CPSF4, Cleavage and polyadenylation specificity factor subunit 4, Sus scrofa

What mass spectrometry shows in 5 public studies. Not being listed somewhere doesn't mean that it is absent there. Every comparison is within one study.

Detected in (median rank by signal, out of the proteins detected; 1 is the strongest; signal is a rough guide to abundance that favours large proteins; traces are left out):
• pancreatic ductal organoids	#2600 of 8300 (1 study)
• pancreas	#2500 of 6500 (2 studies, 2200 to 2800)
• longissimus dorsi muscle	#2400 of 5100 (1 study)
• lung	#3800 of 6100 (1 study)

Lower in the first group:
• longissimus dorsi muscle of large-body Lijiang pigs | 6 months vs 0 months old, large-body Lijiang pigs | 4.2-fold (n=3)
• longissimus dorsi muscle of small-body Lijiang pigs | 6 months vs 0 months old, small-body Lijiang pigs | 2.1-fold (n=3)